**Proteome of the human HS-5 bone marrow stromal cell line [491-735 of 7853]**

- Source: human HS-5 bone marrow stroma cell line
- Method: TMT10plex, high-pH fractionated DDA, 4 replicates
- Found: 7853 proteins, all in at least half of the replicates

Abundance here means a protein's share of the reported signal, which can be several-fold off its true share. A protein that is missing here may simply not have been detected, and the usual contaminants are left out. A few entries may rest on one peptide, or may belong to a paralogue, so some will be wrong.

| rank | gene | description | amount (%) |
| --- | --- | --- | --- |
| 491 | RPL23A | Large ribosomal subunit protein uL23 | 0.041 |
| 492 | GOLGA2 | Golgin subfamily A member 2 | 0.041 |
| 493 | CNN3 | Calponin-3 | 0.041 |
| 494 | RPS18 | Small ribosomal subunit protein uS13 | 0.041 |
| 495 | SLTM | SAFB-like transcription modulator | 0.041 |
| 496 | G3BP1 | Ras GTPase-activating protein-binding protein 1 | 0.041 |
| 497 | VDAC3 | Non-selective voltage-gated ion channel VDAC3 | 0.041 |
| 498 | ANLN | Anillin | 0.041 |
| 499 | RPL18A | Large ribosomal subunit protein eL20 | 0.041 |
| 500 | GPD2 | Glycerol-3-phosphate dehydrogenase, mitochondrial | 0.041 |
| 501 | SCRN1 | Secernin-1 | 0.041 |
| 502 | PSMC5 | 26S proteasome regulatory subunit 8 | 0.041 |
| 503 | DHX15 | ATP-dependent RNA helicase DHX15 | 0.041 |
| 504 | IDE | Insulin-degrading enzyme | 0.041 |
| 505 | NUP153 | Nuclear pore complex protein Nup153 | 0.041 |
| 506 | DYNC1I2 | Cytoplasmic dynein 1 intermediate chain 2 | 0.041 |
| 507 | SEC23IP | SEC23-interacting protein | 0.041 |
| 508 | ACO1 | Cytoplasmic aconitate hydratase | 0.041 |
| 509 | FLII | Protein flightless-1 homolog | 0.041 |
| 510 | UNC45A | Protein unc-45 homolog A | 0.04 |
| 511 | LBR | Delta(14)-sterol reductase LBR | 0.04 |
| 512 | BAZ1B | Tyrosine-protein kinase BAZ1B | 0.04 |
| 513 | KIAA1033 | WASH complex subunit 7 | 0.04 |
| 514 | STMN1 | Stathmin | 0.04 |
| 515 | SPAG9 | C-Jun-amino-terminal kinase-interacting protein 4 | 0.04 |
| 516 | UBAP2L | Ubiquitin-associated protein 2-like | 0.04 |
| 517 | HK2 | Hexokinase-2 | 0.04 |
| 518 | TXNDC5 | Thioredoxin domain-containing protein 5 | 0.04 |
| 519 | ERLIN1 | Erlin-1 | 0.04 |
| 520 | SRP68 | Signal recognition particle subunit SRP68 | 0.04 |
| 521 | DNAJC10 | DnaJ homolog subfamily C member 10 | 0.04 |
| 522 | HNRNPR | Heterogeneous nuclear ribonucleoprotein R | 0.04 |
| 523 | RELA | RELA protein | 0.04 |
| 524 | CLINT1 | Clathrin interactor 1 | 0.04 |
| 525 | CUL2 | Cullin-2 | 0.04 |
| 526 | SDHA | Succinate dehydrogenase [ubiquinone] flavoprotein subunit, mitochondrial | 0.04 |
| 527 | PDLIM7 | PDZ and LIM domain protein 7 | 0.04 |
| 528 | EFL1 | Elongation factor-like GTPase 1 | 0.04 |
| 529 | TNKS1BP1 | 182 kDa tankyrase-1-binding protein | 0.04 |
| 530 | TPM3 | Tropomyosin alpha-3 chain | 0.04 |
| 531 | CLIC4 | Chloride intracellular channel protein 4 | 0.04 |
| 532 | RTCB | RNA-splicing ligase RtcB homolog | 0.04 |
| 533 | CDC37 | Hsp90 co-chaperone Cdc37 | 0.04 |
| 534 | COL6A2 | Collagen alpha-2(VI) chain | 0.039 |
| 535 | ANXA11 | Annexin A11 | 0.039 |
| 536 | NDUFS1 | NADH-ubiquinone oxidoreductase 75 kDa subunit, mitochondrial | 0.039 |
| 537 | ANXA4 | Annexin A4 | 0.039 |
| 538 | AFG3L2 | Mitochondrial inner membrane m-AAA protease component AFG3L2 | 0.039 |
| 539 | SNX6 | Sorting nexin-6 | 0.039 |
| 540 | GTPBP4 | GTP-binding protein 4 | 0.039 |
| 541 | TRAP1 | Heat shock protein 75 kDa, mitochondrial | 0.039 |
| 542 | RTN4 | Reticulon-4 | 0.039 |
| 543 | PARK7 | Parkinson disease protein 7 | 0.039 |
| 544 | ALDH9A1 | 4-trimethylaminobutyraldehyde dehydrogenase | 0.039 |
| 545 | EIF2S1 | Eukaryotic translation initiation factor 2 subunit 1 | 0.039 |
| 546 | ARHGDIB | Rho GDP-dissociation inhibitor 2 | 0.039 |
| 547 | PSMC4 | 26S proteasome regulatory subunit 6B | 0.039 |
| 548 | GSR | Glutathione reductase, mitochondrial | 0.039 |
| 549 | TRIM25 | E3 ubiquitin/ISG15 ligase TRIM25 | 0.039 |
| 550 | MYO1D | Unconventional myosin-Id | 0.039 |
| 551 | FLOT2 | Flotillin-2 | 0.039 |
| 552 | ACAT1 | Acetyl-CoA acetyltransferase, mitochondrial | 0.039 |
| 553 | RPL11 | Large ribosomal subunit protein uL5 | 0.038 |
| 554 | EIF3H | Eukaryotic translation initiation factor 3 subunit H | 0.038 |
| 555 | XPNPEP1 | Xaa-Pro aminopeptidase 1 | 0.038 |
| 556 | ALCAM | CD166 antigen | 0.038 |
| 557 | NBAS | NBAS subunit of NRZ tethering complex | 0.038 |
| 558 | MCM5 | DNA replication licensing factor MCM5 | 0.038 |
| 559 | PLOD3 | Multifunctional procollagen lysine hydroxylase and glycosyltransferase LH3 | 0.038 |
| 560 | ETFB | Electron transfer flavoprotein subunit beta | 0.038 |
| 561 | LARP1 | La-related protein 1 | 0.038 |
| 562 | RPL12 | Large ribosomal subunit protein uL11 | 0.038 |
| 563 | LMCD1 | LIM and cysteine-rich domains protein 1 | 0.038 |
| 564 | RPL14 | Large ribosomal subunit protein eL14 | 0.038 |
| 565 | RPL28 | Large ribosomal subunit protein eL28 | 0.038 |
| 566 | MYO18A | Unconventional myosin-XVIIIa | 0.038 |
| 567 | TXLNA | Alpha-taxilin | 0.038 |
| 568 | HOOK3 | Protein Hook homolog 3 | 0.038 |
| 569 | PSMD13 | 26S proteasome non-ATPase regulatory subunit 13 | 0.038 |
| 570 | EEF1D | Elongation factor 1-delta | 0.037 |
| 571 | GLS | Glutaminase kidney isoform, mitochondrial | 0.037 |
| 572 | RPSA | 40S ribosomal protein SA | 0.037 |
| 573 | MMP14 | Matrix metalloproteinase-14 | 0.037 |
| 574 | DDX23 | Probable ATP-dependent RNA helicase DDX23 | 0.037 |
| 575 | NARS | Asparagine--tRNA ligase, cytoplasmic | 0.037 |
| 576 | SEC24C | Protein transport protein Sec24C | 0.037 |
| 577 | COLGALT1 | Procollagen galactosyltransferase 1 | 0.037 |
| 578 | UAP1 | UDP-N-acetylhexosamine pyrophosphorylase | 0.037 |
| 579 | SSR3 | Translocon-associated protein subunit gamma | 0.037 |
| 580 | PLXNB2 | Plexin-B2 | 0.037 |
| 581 | ETFA | Electron transfer flavoprotein subunit alpha, mitochondrial | 0.037 |
| 582 | FLOT1 | Flotillin-1 | 0.037 |
| 583 | RACK1 | Small ribosomal subunit protein RACK1 | 0.037 |
| 584 | CIT | Citron Rho-interacting kinase | 0.037 |
| 585 | PPFIBP1 | Liprin-beta-1 | 0.037 |
| 586 | YWHAQ | 14-3-3 protein theta | 0.037 |
| 587 | CYB5R3 | NADH-cytochrome b5 reductase 3 | 0.037 |
| 588 | SAFB | Scaffold attachment factor B1 | 0.037 |
| 589 | LRRC59 | Leucine-rich repeat-containing protein 59 | 0.037 |
| 590 | UPF1 | Regulator of nonsense transcripts 1 | 0.037 |
| 591 | RPL31 | Large ribosomal subunit protein eL31 | 0.037 |
| 592 | WASHC5 | WASH complex subunit 5 | 0.037 |
| 593 | RPN2 | Dolichyl-diphosphooligosaccharide--protein glycosyltransferase subunit 2 | 0.037 |
| 594 | SQOR | Sulfide:quinone oxidoreductase, mitochondrial | 0.037 |
| 595 | ABCF2 | ATP-binding cassette sub-family F member 2 | 0.037 |
| 596 | RO60 | RNA-binding protein RO60 | 0.037 |
| 597 | SLC3A2 | 4F2 cell-surface antigen heavy chain | 0.036 |
| 598 | SMARCC2 | SWI/SNF complex subunit SMARCC2 | 0.036 |
| 599 | ERC1 | ELKS/Rab6-interacting/CAST family member 1 | 0.036 |
| 600 | YLPM1 | YLP motif-containing protein 1 | 0.036 |
| 601 | ADH5 | Alcohol dehydrogenase class-3 | 0.036 |
| 602 | EIF3L | Eukaryotic translation initiation factor 3 subunit L | 0.036 |
| 603 | ECH1 | Delta(3,5)-Delta(2,4)-dienoyl-CoA isomerase, mitochondrial | 0.036 |
| 604 | SEPT2 | Septin-2 | 0.036 |
| 605 | APMAP | Adipocyte plasma membrane-associated protein | 0.036 |
| 606 | GALNT7 | N-acetylgalactosaminyltransferase 7 | 0.036 |
| 607 | DLD | Dihydrolipoyl dehydrogenase, mitochondrial | 0.036 |
| 608 | ARFGAP3 | ADP-ribosylation factor GTPase-activating protein 3 | 0.036 |
| 609 | CCAR1 | Cell division cycle and apoptosis regulator protein 1 | 0.036 |
| 610 | ZC3HAV1 | Zinc finger CCCH-type antiviral protein 1 | 0.036 |
| 611 | POSTN | Periostin | 0.036 |
| 612 | PSMD11 | 26S proteasome non-ATPase regulatory subunit 11 | 0.036 |
| 613 | IDH1 | Isocitrate dehydrogenase [NADP] cytoplasmic | 0.036 |
| 614 | RPL10A | Large ribosomal subunit protein uL1 | 0.036 |
| 615 | PDLIM5 | PDZ and LIM domain protein 5 | 0.036 |
| 616 | PLCB4 | 1-phosphatidylinositol 4,5-bisphosphate phosphodiesterase beta-4 | 0.036 |
| 617 | GSS | Glutathione synthetase | 0.035 |
| 618 | ABCE1 | ATP-binding cassette sub-family E member 1 | 0.035 |
| 619 | HMGB1 | High mobility group protein B1 | 0.035 |
| 620 | ATL3 | Atlastin-3 | 0.035 |
| 621 | SH3GL1 | Endophilin-A2 | 0.035 |
| 622 | PDS5B | Sister chromatid cohesion protein PDS5 homolog B | 0.035 |
| 623 | SON | Protein SON | 0.035 |
| 624 | BASP1 | Brain acid soluble protein 1 | 0.035 |
| 625 | CCAR2 | Cell cycle and apoptosis regulator protein 2 | 0.035 |
| 626 | ARPC4 | Actin-related protein 2/3 complex subunit 4 | 0.035 |
| 627 | SPECC1L | Cytospin-A | 0.035 |
| 628 | RRP12 | RRP12-like protein | 0.035 |
| 629 | PPP1R18 | Phostensin | 0.035 |
| 630 | H1-5 | Histone H1.5 | 0.035 |
| 631 | TOR1AIP1 | Torsin-1A-interacting protein 1 | 0.035 |
| 632 | THOP1 | Thimet oligopeptidase | 0.035 |
| 633 | CORO1B | Coronin-1B | 0.035 |
| 634 | KRT18 | Keratin, type I cytoskeletal 18 | 0.035 |
| 635 | GTF2I | General transcription factor II-I | 0.035 |
| 636 | NUP214 | Nuclear pore complex protein Nup214 | 0.035 |
| 637 | GDI2 | Rab GDP dissociation inhibitor beta | 0.035 |
| 638 | DOCK5 | Dedicator of cytokinesis protein 5 | 0.035 |
| 639 | RRM1 | Ribonucleoside-diphosphate reductase large subunit | 0.035 |
| 640 | UTP20 | Small subunit processome component 20 homolog | 0.035 |
| 641 | POLR2B | DNA-directed RNA polymerase subunit beta | 0.035 |
| 642 | PSMC6 | 26S protease regulatory subunit 10B | 0.035 |
| 643 | UQCRC2 | Cytochrome b-c1 complex subunit 2, mitochondrial | 0.035 |
| 644 | PTPN23 | Tyrosine-protein phosphatase non-receptor type 23 | 0.035 |
| 645 | PNPT1 | Polyribonucleotide nucleotidyltransferase 1, mitochondrial | 0.034 |
| 646 | MCM4 | DNA replication licensing factor MCM4 | 0.034 |
| 647 | PTPN1 | Tyrosine-protein phosphatase non-receptor type 1 | 0.034 |
| 648 | SUCLG2 | Succinate--CoA ligase [GDP-forming] subunit beta, mitochondrial | 0.034 |
| 649 | MARS1 | Methionine--tRNA ligase, cytoplasmic | 0.034 |
| 650 | RPL18 | 60S ribosomal protein L18 | 0.034 |
| 651 | EIF4G3 | Eukaryotic translation initiation factor 4 gamma 3 | 0.034 |
| 652 | EXOC4 | Exocyst complex component 4 | 0.034 |
| 653 | UCHL1 | Ubiquitin carboxyl-terminal hydrolase isozyme L1 | 0.034 |
| 654 | STT3B | Dolichyl-diphosphooligosaccharide--protein glycosyltransferase subunit STT3B | 0.034 |
| 655 | PCNA | Proliferating cell nuclear antigen | 0.034 |
| 656 | PSMA6 | Proteasome subunit alpha type-6 | 0.034 |
| 657 | COX4I1 | Cytochrome c oxidase subunit 4 isoform 1, mitochondrial | 0.034 |
| 658 | MSH6 | DNA mismatch repair protein Msh6 | 0.034 |
| 659 | RPS4X | Small ribosomal subunit protein eS4, X isoform | 0.034 |
| 660 | NEMF | Ribosome quality control complex subunit NEMF | 0.034 |
| 661 | VAPA | Vesicle-associated membrane protein-associated protein A | 0.034 |
| 662 | CLUH | Clustered mitochondria protein homolog | 0.034 |
| 663 | INF2 | Inverted formin-2 | 0.034 |
| 664 | AKR1A1 | Aldo-keto reductase family 1 member A1 | 0.034 |
| 665 | NSFL1C | NSFL1 cofactor p47 | 0.034 |
| 666 | RPL35A | Large ribosomal subunit protein eL33 | 0.034 |
| 667 | RPS10 | Small ribosomal subunit protein eS10 | 0.034 |
| 668 | PAFAH1B1 | Platelet-activating factor acetylhydrolase IB subunit beta | 0.034 |
| 669 | XRN2 | 5'-3' exoribonuclease 2 | 0.034 |
| 670 | AP1G1 | AP-1 complex subunit gamma-1 | 0.034 |
| 671 | USP47 | Ubiquitin carboxyl-terminal hydrolase 47 | 0.034 |
| 672 | EGFR | Epidermal growth factor receptor | 0.034 |
| 673 | ITPR3 | Inositol 1,4,5-trisphosphate-gated calcium channel ITPR3 | 0.034 |
| 674 | GFM1 | Elongation factor G, mitochondrial | 0.034 |
| 675 | DNAJC3 | DnaJ homolog subfamily C member 3 | 0.034 |
| 676 | PSMA5 | Proteasome subunit alpha type-5 | 0.034 |
| 677 | SEC23A | Protein transport protein Sec23A | 0.034 |
| 678 | RPS8 | Small ribosomal subunit protein eS8 | 0.034 |
| 679 | ARPC5 | Actin-related protein 2/3 complex subunit 5 | 0.034 |
| 680 | FSTL1 | Follistatin-related protein 1 | 0.033 |
| 681 | SCP2 | Sterol carrier protein 2 | 0.033 |
| 682 | CARS1 | Cysteine--tRNA ligase, cytoplasmic | 0.033 |
| 683 | NOP2 | 28S rRNA (cytosine(4447)-C(5))-methyltransferase | 0.033 |
| 684 | RPS5 | 40S ribosomal protein S5 | 0.033 |
| 685 | HSPB1 | Heat shock protein beta-1 | 0.033 |
| 686 | CAT | Catalase | 0.033 |
| 687 | AHCY | Adenosylhomocysteinase | 0.033 |
| 688 | FUBP3 | Far upstream element-binding protein 3 | 0.033 |
| 689 | CAPRIN1 | Caprin-1 | 0.033 |
| 690 | PRKG1 | cGMP-dependent protein kinase 1 | 0.033 |
| 691 | PREP | Prolyl endopeptidase | 0.033 |
| 692 | TMX3 | Protein disulfide-isomerase TMX3 | 0.033 |
| 693 | PRMT1 | Protein arginine N-methyltransferase 1 | 0.033 |
| 694 | CYFIP1 | Cytoplasmic FMR1-interacting protein 1 | 0.033 |
| 695 | BPNT2 | Golgi-resident adenosine 3',5'-bisphosphate 3'-phosphatase | 0.033 |
| 696 | AP2M1 | AP-2 complex subunit mu | 0.033 |
| 697 | CNBP | CCHC-type zinc finger nucleic acid binding protein | 0.033 |
| 698 | EHD2 | EH domain-containing protein 2 | 0.033 |
| 699 | DNAJB11 | DnaJ homolog subfamily B member 11 | 0.033 |
| 700 | GBP1 | Guanylate-binding protein 1 | 0.033 |
| 701 | TRIP12 | E3 ubiquitin-protein ligase TRIP12 | 0.033 |
| 702 | LONP1 | Lon protease homolog, mitochondrial | 0.033 |
| 703 | SACM1L | Phosphatidylinositol-3-phosphatase SAC1 | 0.033 |
| 704 | FAP | Prolyl endopeptidase FAP | 0.033 |
| 705 | ATP2B1 | Plasma membrane calcium-transporting ATPase 1 | 0.032 |
| 706 | CD2AP | CD2-associated protein | 0.032 |
| 707 | ZNF638 | Zinc finger protein 638 | 0.032 |
| 708 | STK10 | Serine/threonine-protein kinase 10 | 0.032 |
| 709 | PTPN11 | Tyrosine-protein phosphatase non-receptor type 11 | 0.032 |
| 710 | DDX17 | Probable ATP-dependent RNA helicase DDX17 | 0.032 |
| 711 | WNK1 | Serine/threonine-protein kinase WNK1 | 0.032 |
| 712 | NPC1 | NPC intracellular cholesterol transporter 1 | 0.032 |
| 713 | RPL36 | Large ribosomal subunit protein eL36 | 0.032 |
| 714 | EIF3E | Eukaryotic translation initiation factor 3 subunit E | 0.032 |
| 715 | HERC4 | Probable E3 ubiquitin-protein ligase HERC4 | 0.032 |
| 716 | PRKCA | Protein kinase C alpha type | 0.032 |
| 717 | DDX27 | Probable ATP-dependent RNA helicase DDX27 | 0.032 |
| 718 | ANP32B | Acidic leucine-rich nuclear phosphoprotein 32 family member B | 0.032 |
| 719 | RAB3GAP2 | Rab3 GTPase-activating protein non-catalytic subunit | 0.032 |
| 720 | SNRNP70 | U1 small nuclear ribonucleoprotein 70 kDa | 0.032 |
| 721 | KIF11 | Kinesin-like protein KIF11 | 0.032 |
| 722 | NCAPD2 | Condensin complex subunit 1 | 0.032 |
| 723 | IPO7 | Importin-7 | 0.032 |
| 724 | PFKL | ATP-dependent 6-phosphofructokinase, liver type | 0.031 |
| 725 | CUL4B | Cullin 4B, isoform CRA_e | 0.031 |
| 726 | SRRM2 | Serine/arginine repetitive matrix protein 2 | 0.031 |
| 727 | ARPC1B | Actin-related protein 2/3 complex subunit 1B | 0.031 |
| 728 | CNP | 2',3'-cyclic-nucleotide 3'-phosphodiesterase | 0.031 |
| 729 | HDGF | Hepatoma-derived growth factor | 0.031 |
| 730 | HIP1 | Huntingtin-interacting protein 1 | 0.031 |
| 731 | CTPS1 | CTP synthase 1 | 0.031 |
| 732 | NUCB1 | Nucleobindin-1 | 0.031 |
| 733 | MYDGF | Myeloid-derived growth factor | 0.031 |
| 734 | EIF4H | Eukaryotic translation initiation factor 4H | 0.031 |
| 735 | DSTN | Destrin | 0.031 |